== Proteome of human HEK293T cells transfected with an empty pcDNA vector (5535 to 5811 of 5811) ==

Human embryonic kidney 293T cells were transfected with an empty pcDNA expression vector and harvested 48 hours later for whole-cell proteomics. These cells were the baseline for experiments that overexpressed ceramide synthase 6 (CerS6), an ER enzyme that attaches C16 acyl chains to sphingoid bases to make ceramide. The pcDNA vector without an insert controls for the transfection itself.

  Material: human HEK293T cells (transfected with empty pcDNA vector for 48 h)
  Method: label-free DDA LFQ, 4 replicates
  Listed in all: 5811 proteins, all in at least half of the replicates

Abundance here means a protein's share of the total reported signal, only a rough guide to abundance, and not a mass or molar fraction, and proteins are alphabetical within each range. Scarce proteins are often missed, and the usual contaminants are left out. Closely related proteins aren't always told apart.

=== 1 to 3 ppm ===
1-acylglycerol-3-phosphate O-acyltransferase ABHD5 (ABHD5) [Q8WTS1]; Acyl-CoA-binding domain-containing protein 6 (ACBD6) [Q9BR61]; Disintegrin and metalloproteinase domain-containing protein 15 (ADAM15) [Q13444]; AarF domain-containing protein kinase 1 (ADCK1) [Q86TW2]; RAC-alpha serine/threonine-protein kinase (AKT1) [P31749]; RAC-beta serine/threonine-protein kinase (AKT2) [P31751]; Rho guanine nucleotide exchange factor 26 (ARHGEF26) [Q96DR7]; Ankyrin repeat and SOCS box protein 3 (ASB3) [Q9Y575]; Ankyrin repeat and SOCS box protein 6 (ASB6) [Q9NWX5]; Abnormal spindle-like microcephaly-associated protein (ASPM) [Q8IZT6]; ATP synthase F(0) complex subunit C1, mitochondrial (ATP5MC1/ATP5MC2/ATP5MC3) [P05496]; Beta-1,4-galactosyltransferase 7 (B4GALT7) [Q9UBV7]; Bargin (BARGIN/SH3BP1) [Q6ZT62]; Bcl-2-binding component 3, isoforms 1/2 (BBC3) [Q9BXH1]; BRD4-interacting chromatin-remodeling complex-associated protein (BICRA) [Q9NZM4]; Biogenesis of lysosome-related organelles complex 1 subunit 3 (BLOC1S3) [Q6QNY0]; BCL2/adenovirus E1B 19 kDa protein-interacting protein 3 (BNIP3) [Q12983]; Uncharacterized protein C1orf50 (C1orf50) [Q9BV19].
Calcium-binding and coiled-coil domain-containing protein 2 (CALCOCO2) [Q13137]; Caspase-7 (CASP7) [P55210]; CCAAT/enhancer-binding protein beta (CEBPB) [P17676]; Centromere-associated protein E (CENPE) [Q02224]; Centrosomal protein of 135 kDa (CEP135) [Q66GS9]; Choline kinase alpha (CHKA) [P35790]; Rab proteins geranylgeranyltransferase component A 1 (CHM) [P24386]; Chondroitin sulfate synthase 2 (CHPF) [Q8IZ52]; Cytosolic iron-sulfur assembly component 2A (CIAO2A) [Q9H5X1]; Claudin-12 (CLDN12) [P56749]; Polyribonucleotide 5'-hydroxyl-kinase Clp1 (CLP1) [Q92989]; Clusterin (CLU) [P10909]; Cytochrome c oxidase subunit 8A, mitochondrial (COX8A) [P10176]; Carboxypeptidase E (CPE) [P16870]; Peroxisomal carnitine O-octanoyltransferase (CROT) [Q9UKG9]; CREB-regulated transcription coactivator 2 (CRTC2) [Q53ET0]; Gamma-crystallin D (CRYGD) [P07320]; Carboxy-terminal domain RNA polymerase II polypeptide A small phosphatase 1 (CTDSP1/CTDSPL) [Q9GZU7].
Disabled homolog 2 (DAB2) [P98082]; DENN domain-containing protein 11 (DENND11) [A4D1U4]; Protein DENND6A (DENND6A) [Q8IWF6]; DNA fragmentation factor subunit beta (DFFB) [O76075]; DnaJ homolog subfamily B member 14 (DNAJB14) [Q8TBM8]; DnaJ homolog subfamily C member 12 (DNAJC12) [Q9UKB3]; DnaJ homolog subfamily C member 16 (DNAJC16) [Q9Y2G8]; Protein DPCD (DPCD) [Q9BVM2]; tRNA-dihydrouridine(16/17) synthase [NAD(P)(+)]-like (DUS1L) [Q6P1R4]; Erythroid differentiation-related factor 1 (EDRF1) [Q3B7T1]; EH domain-binding protein 1 (EHBP1) [Q8NDI1]; Eukaryotic translation initiation factor 2-alpha kinase 3 (EIF2AK3) [Q9NZJ5]; Ephrin type-A receptor 4 (EPHA4) [P54764]; Ephrin type-B receptor 2 (EPHB2) [P29323]; Epidermal growth factor receptor kinase substrate 8 (EPS8) [Q12929]; Receptor tyrosine-protein kinase erbB-2 (ERBB2) [P04626]; DNA excision repair protein ERCC-1 (ERCC1) [P07992]; Steroid hormone receptor ERR1 (ESRRA) [P11474].
Protein phosphatase EYA4 (EYA4) [O95677]; Protein FAM118B (FAM118B) [Q9BPY3]; Fibronectin type III domain-containing protein 3B (FNDC3B) [Q53EP0]; Protein FRA10AC1 (FRA10AC1) [Q70Z53]; Ferric-chelate reductase 1 (FRRS1) [Q6ZNA5]; Fibronectin type III and SPRY domain-containing protein 1 (FSD1) [Q9BTV5]; Growth arrest-specific protein 1 (GAS1) [P54826]; Ganglioside-induced differentiation-associated protein 2 (GDAP2) [Q9NXN4]; GDP-D-glucose phosphorylase 1 (GDPGP1) [Q6ZNW5]; ARF GTPase-activating protein GIT2 (GIT2) [Q14161]; Glycerol kinase 2 (GK2) [Q14410]; Vasculin (GPBP1) [Q86WP2]; Protein GPR107 (GPR107) [Q5VW38]; G-protein-signaling modulator 1 (GPSM1) [Q86YR5]; Protein Aster-A (GRAMD1A) [Q96CP6]; Growth factor receptor-bound protein 10 (GRB10) [Q13322]; Beta-adrenergic receptor kinase 1 (GRK2/GRK3) [P25098]; General transcription factor IIH subunit 2-like protein (GTF2H2C) [Q6P1K8].
Histone H2A type 2-A (H2AC18/H2AC20) [Q6FI13]; Intracellular hyaluronan-binding protein 4 (HABP4) [Q5JVS0]; Heterogeneous nuclear ribonucleoprotein A1-like 2 (HNRNPA1L2) [Q32P51]; Heat shock factor-binding protein 1 (HSBP1) [O75506]; Inverted formin-2 (INF2) [Q27J81]; INO80 complex subunit E (INO80E) [Q8NBZ0]; Inositol polyphosphate-4-phosphatase type I A (INPP4A) [Q96PE3]; Phosphatidylinositol 3,4,5-trisphosphate 5-phosphatase 2 (INPPL1) [O15357]; Ras GTPase-activating-like protein IQGAP3 (IQGAP3) [Q86VI3]; Centromere protein R (ITGB3BP) [Q13352]; Integrin beta-5 (ITGB5) [P18084]; KAT8 regulatory NSL complex subunit 3 (KANSL3) [Q9P2N6]; Lysine-specific demethylase 3A (KDM3A) [Q9Y4C1]; Kelch-like protein 13 (KLHL13/KLHL9) [Q9P2N7]; Importin subunit alpha-6 (KPNA5) [O15131]; Octanoyl-[acyl-carrier-protein]:protein N-octanoyltransferase LIPT2, mitochondrial (LIPT2) [A6NK58]; LIM and cysteine-rich domains protein 1 (LMCD1) [Q9NZU5]; E3 ubiquitin-protein ligase LRSAM1 (LRSAM1) [Q6UWE0].
Leucine zipper putative tumor suppressor 2 (LZTS2) [Q9BRK4]; Mitotic spindle assembly checkpoint protein MAD2B (MAD2L2) [Q9UI95]; Membrane-associated guanylate kinase, WW and PDZ domain-containing protein 3 (MAGI3) [Q5TCQ9]; Epididymis-specific alpha-mannosidase (MAN2B2) [Q9Y2E5]; MAP7 domain-containing protein 2 (MAP7D2) [Q96T17]; Mitogen-activated protein kinase 9 (MAPK9) [P45984]; MAP kinase-activated protein kinase 3 (MAPKAPK3) [Q16644]; Mediator of RNA polymerase II transcription subunit 11 (MED11) [Q9P086]; Mediator of RNA polymerase II transcription subunit 22 (MED22) [Q15528]; Mediator of RNA polymerase II transcription subunit 31 (MED31) [Q9Y3C7]; Microfibril-associated glycoprotein 3 (MFAP3) [P55082]; Major facilitator superfamily domain-containing protein 10 (MFSD10) [Q14728]; MAP kinase-interacting serine/threonine-protein kinase 1 (MKNK1) [Q9BUB5]; E3 ubiquitin-protein ligase makorin-1 (MKRN1) [Q9UHC7]; Myeloid leukemia factor 1 (MLF1) [P58340]; Protein MMS22-like (MMS22L) [Q6ZRQ5]; Mitochondrial peptide methionine sulfoxide reductase (MSRA) [Q9UJ68]; Methionyl-tRNA formyltransferase, mitochondrial (MTFMT) [Q96DP5].
Myb-related protein B (MYBL2) [P10244]; NEDD4-binding protein 1 (N4BP1) [O75113]; Protein NCBP2AS2 (NCBP2AS2) [Q69YL0]; NADH dehydrogenase [ubiquinone] 1 subunit C1, mitochondrial (NDUFC1) [O43677]; NHL repeat-containing protein 3 (NHLRC3) [Q5JS37]; Homeobox protein Nkx-2.5 (NKX2-5) [P52952]; RNA-binding protein Nova-1 (NOVA1) [P51513]; Nuclear receptor 2C2-associated protein (NR2C2AP) [Q86WQ0]; Glucocorticoid receptor (NR3C1) [P04150]; Nuclear exosome regulator NRDE2 (NRDE2) [Q9H7Z3]; Outer dense fiber protein 2 (ODF2) [Q5BJF6]; 2-oxoglutarate dehydrogenase-like, mitochondrial (OGDHL) [Q9ULD0]; Proteasomal ATPase-associated factor 1 (PAAF1) [Q9BRP4]; Paladin (PALD1) [Q9ULE6]; Pannexin-1 (PANX1) [Q96RD7]; Alpha-parvin (PARVA) [Q9NVD7]; Protocadherin-10 (PCDH10) [Q9P2E7]; Pericentrin (PCNT) [O95613].
Podoplanin (PDPN) [Q86YL7]; Plasmanylethanolamine desaturase 1 (PEDS1) [A5PLL7]; Peroxisome assembly protein 12 (PEX12) [O00623]; Phagosome assembly factor 1 (PHAF1) [Q9BSU1]; Glucosaminyl-phosphatidylinositol-acyltransferase PIGW (PIGW) [Q7Z7B1]; Pirin (PIR) [O00625]; Group XIIA secretory phospholipase A2 (PLA2G12A) [Q9BZM1]; Patatin-like phospholipase domain-containing protein 4 (PNPLA4) [P41247]; PRELI domain containing protein 3B (PRELID3B) [Q9Y3B1]; cAMP-dependent protein kinase catalytic subunit beta (PRKACB) [P22694]; Serine/threonine-protein kinase D3 (PRKD3) [O94806]; Proline-rich protein 12 (PRR12) [Q9ULL5]; 26S proteasome non-ATPase regulatory subunit 5 (PSMD5) [Q16401]; Proline/serine-rich coiled-coil protein 1 (PSRC1) [Q6PGN9]; N-acetyltaurine hydrolase (PTER) [Q96BW5]; Prostate tumor-overexpressed gene 1 protein (PTOV1) [Q86YD1]; Tyrosine-protein phosphatase non-receptor type 12 (PTPN12) [Q05209]; Tyrosine-protein phosphatase non-receptor type 14 (PTPN14) [Q15678].
Ras-related protein Rab-9B (RAB9B) [Q9NP90]; Rab GTPase-binding effector protein 2 (RABEP2) [Q9H5N1]; Serine hydrolase RBBP9 (RBBP9) [O75884]; Probable RNA-binding protein 23 (RBM23) [Q86U06]; RNA-binding protein with multiple splicing (RBPMS) [Q93062]; Regulatory factor X-associated protein (RFXAP) [O00287]; mRNA-capping enzyme (RNGTT) [O60942]; Ribosomal protein S6 kinase beta-1 (RPS6KB1) [P23443]; RWD domain-containing protein 1 (RWDD1) [Q9H446]; Retinoic acid receptor RXR-beta (RXRB/RXRA/RXRG) [P28702]; Histone deacetylase complex subunit SAP30 (SAP30) [O75446]; Protein salvador homolog 1 (SAV1) [Q9H4B6]; Sterol regulatory element-binding protein cleavage-activating protein (SCAP) [Q12770]; Scavenger receptor class F member 2 (SCARF2) [Q96GP6]; Serine dehydratase-like (SDSL) [Q96GA7]; Thioredoxin reductase-like selenoprotein T (SELENOT) [P62341]; Semaphorin-4C (SEMA4C) [Q9C0C4]; Sentrin-specific protease 8 (SENP8) [Q96LD8].
Neuronal-specific septin-3 (SEPTIN3) [Q9UH03]; Histone-lysine N-methyltransferase SETD1B (SETD1B) [Q9UPS6]; Endophilin-A3 (SH3GL3) [Q99963]; SH2 domain-containing adapter protein B (SHB) [Q15464]; Paired amphipathic helix protein Sin3b (SIN3B) [O75182]; Homeobox protein SIX4 (SIX4) [Q9UIU6]; Monocarboxylate transporter 8 (SLC16A2) [P36021]; Sialin (SLC17A5) [Q9NRA2]; Mitochondrial S-adenosylmethionine carrier protein (SLC25A26) [Q70HW3]; Mitochondrial outer membrane protein SLC25A46 (SLC25A46) [Q96AG3]; Sugar phosphate exchanger 3 (SLC37A3) [Q8NCC5]; Probable RNA polymerase II nuclear localization protein SLC7A6OS (SLC7A6OS) [Q96CW6]; Essential MCU regulator, mitochondrial (SMDT1) [Q9H4I9]; Histone-lysine N-methyltransferase SMYD3 (SMYD3) [Q9H7B4]; Alpha-1-syntrophin (SNTA1) [Q13424]; Sorting nexin-8 (SNX8) [Q9Y5X2]; Sperm surface protein Sp17 (SPA17) [Q15506]; Microtubule nucleation factor SSNA1 (SSNA1) [O43805].
Suppressor of tumorigenicity 7 protein (ST7) [Q9NRC1]; Signal transducer and activator of transcription 5B (STAT5B/STAT5A) [P51692]; Stathmin-3 (STMN3) [Q9NZ72]; Formylglycine-generating enzyme (SUMF1) [Q8NBK3]; Transcription factor SPT20 homolog (SUPT20H) [Q8NEM7]; Synaptic vesicle glycoprotein 2A (SV2A) [Q7L0J3]; Supervillin (SVIL) [O95425]; Tafazzin (TAFAZZIN) [Q16635]; Antigen peptide transporter 2 (TAP2) [Q03519]; Deoxyribonuclease TATDN3 (TATDN3) [Q17R31]; TBC1 domain family member 22A (TBC1D22A) [Q8WUA7]; T-complex protein 11-like protein 1 (TCP11L1) [Q9NUJ3]; Tectonic-3 (TCTN3) [Q6NUS6]; Testis-expressed protein 2 (TEX2) [Q8IWB9]; TLE family member 5 (TLE5) [Q08117]; Transmembrane protein 50A (TMEM50A) [O95807]; TOM1-like protein 2 (TOM1L2) [Q6ZVM7]; Mitochondrial import receptor subunit TOM6 homolog (TOMM6) [Q96B49].
Protein-tyrosine sulfotransferase 2 (TPST2) [O60704]; Trafficking protein particle complex subunit 11 (TRAPPC11) [Q7Z392]; Trafficking protein particle complex subunit 13 (TRAPPC13) [A5PLN9]; Trafficking protein particle complex subunit 2-like protein (TRAPPC2L) [Q9UL33]; TELO2-interacting protein 1 homolog (TTI1) [O43156]; Tubulin epsilon chain (TUBE1) [Q9UJT0]; Gamma-tubulin complex component 3 (TUBGCP3) [Q96CW5]; Thioredoxin domain-containing protein 16 (TXNDC16) [Q9P2K2]; Ubiquitin-associated domain-containing protein 1 (UBAC1) [Q9BSL1]; Ubiquitin-associated protein 1 (UBAP1) [Q9NZ09]; E3 ubiquitin-protein ligase UBR1 (UBR1) [Q8IWV7]; UBX domain-containing protein 6 (UBXN6) [Q9BZV1]; Protein unc-93 homolog B1 (UNC93B1) [Q9H1C4]; Ubiquitin-related modifier 1 (URM1) [Q9BTM9]; Ubiquitin carboxyl-terminal hydrolase 11 (USP11) [P51784]; Protein UXT (UXT) [Q9UBK9]; Vacuolar protein sorting-associated protein 33B (VPS33B) [Q9H267]; WASH complex subunit 2C (WASHC2C) [Q9Y4E1].
WW domain-binding protein 4 (WBP4) [O75554]; WD repeat-containing protein 20 (WDR20) [Q8TBZ3]; WD repeat-containing protein 81 (WDR81) [Q562E7]; Transcription factor YY2 (YY2) [O15391]; Zinc finger and BTB domain-containing protein 2 (ZBTB2) [Q8N680]; Protrudin (ZFYVE27) [Q5T4F4]; Zinc finger protein ZIC 5 (ZIC5) [Q96T25]; Zinc finger protein 131 (ZNF131) [P52739]; U2 small nuclear ribonucleoprotein auxiliary factor 35 kDa subunit-related protein 2 (ZRSR2/ZRSR2P1) [Q15696]; Protein zyg-11 homolog B (ZYG11B) [Q9C0D3].

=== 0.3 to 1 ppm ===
Acyl-CoA dehydrogenase family member 10 (ACAD10) [Q6JQN1]; Protein angel homolog 2 (ANGEL2) [Q5VTE6]; Rho guanine nucleotide exchange factor 16 (ARHGEF16) [Q5VV41]; Bcl-2-like protein 11 (BCL2L11) [O43521]; Protein BRICK1 (BRK1) [Q8WUW1]; F-box/WD repeat-containing protein 1A (BTRC) [Q9Y297]; Uncharacterized protein C15orf39 (C15orf39) [Q6ZRI6]; Calpain-5 (CAPN5) [O15484]; Cytoskeleton-associated protein 2-like (CKAP2L) [Q8IYA6]; COMM domain-containing protein 6 (COMMD6) [Q7Z4G1]; CTD nuclear envelope phosphatase 1 (CTDNEP1) [O95476]; DmX-like protein 1 (DMXL1) [Q9Y485]; Ribonuclease 3 (DROSHA) [Q9NRR4]; Enhancer of polycomb homolog 1 (EPC1) [Q9H2F5]; FK506-binding protein-like (FKBPL) [Q9UIM3]; Golgin subfamily A member 1 (GOLGA1) [Q92805]; Histone H2B type 1-D (H2BC5/H2BC14/H2BC13) [P58876]; Homocysteine-responsive endoplasmic reticulum-resident ubiquitin-like domain member 1 protein (HERPUD1) [Q15011]; Iron-responsive element-binding protein 2 (IREB2) [P48200]; KAT8 regulatory NSL complex subunit 2 (KANSL2) [Q9H9L4]; Lysophospholipid acyltransferase LPCAT4 (LPCAT4) [Q643R3]; Leucine-zipper-like transcriptional regulator 1 (LZTR1) [Q8N653]; Methyl-CpG-binding domain protein 4 (MBD4) [O95243]; MBT domain-containing protein 1 (MBTD1) [Q05BQ5]; Hepatocyte growth factor receptor (MET) [P08581].
rRNA N(6)-adenosine-methyltransferase METTL5 (METTL5) [Q9NRN9]; Methylmalonic aciduria type A protein, mitochondrial (MMAA) [Q8IVH4]; Metallothionein-1X (MT1X/MT2A/MT1G/…) [P80297]; Transcription termination factor 1, mitochondrial (MTERF1) [Q99551]; Peptide chain release factor 1, mitochondrial (MTRF1) [O75570]; NF-kappa-B inhibitor-interacting Ras-like protein 2 (NKIRAS2) [Q9NYR9]; Neuronal pentraxin-1 (NPTX1) [Q15818]; tRNA (cytosine(72)-C(5))-methyltransferase NSUN6 (NSUN6) [Q8TEA1]; Polyadenylate-binding protein-interacting protein 2 (PAIP2) [Q9BPZ3]; Polycomb group RING finger protein 3 (PCGF3) [Q3KNV8]; Polycomb group RING finger protein 5 (PCGF5) [Q86SE9]; Phytanoyl-CoA hydroxylase-interacting protein (PHYHIP) [Q92561]; E3 ubiquitin-protein ligase Praja-2 (PJA2) [O43164]; Patatin-like phospholipase domain-containing protein 2 (PNPLA2) [Q96AD5]; Protein arginine N-methyltransferase 9 (PRMT9) [Q6P2P2]; Regulator of microtubule dynamics protein 2 (RMDN2) [Q96LZ7]; Protein adenylyltransferase SelO, mitochondrial (SELENOO) [Q9BVL4]; Protein SERAC1 (SERAC1) [Q96JX3]; E3 ubiquitin-protein ligase TRIM23 (TRIM23) [P36406]; Tetraspanin-9 (TSPAN9) [O75954]; Ceramide glucosyltransferase (UGCG) [Q16739]; Uronyl 2-sulfotransferase (UST) [Q9Y2C2]; Vang-like protein 2 (VANGL2) [Q9ULK5]; Protein archease (ZBTB8OS) [Q8IWT0]; Zinc finger protein 64 (ZFP64) [Q9NTW7].
Zinc finger protein 581 (ZNF581) [Q9P0T4].